Plasmodium falciparum PF3D7_1447900 (Multidrug resistance protein 2) [Q8IKZ6]

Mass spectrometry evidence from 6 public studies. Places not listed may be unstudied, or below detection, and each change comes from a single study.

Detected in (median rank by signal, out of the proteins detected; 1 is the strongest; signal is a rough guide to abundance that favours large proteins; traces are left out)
  gametocytes: no. 450 of 4300 (1 study)
  cultured cells (Plasmodium falciparum with Homo sapiens): no. 410 of 2500 (1 study)
  cultured cells: no. 510 of 3500 (3 studies, 260 to 820)
  asexual blood stage (Plasmodium falciparum with Homo sapiens): no. 840 of 5900 (1 study)
  stage V gametocytes: no. 1300 of 2300 (1 study)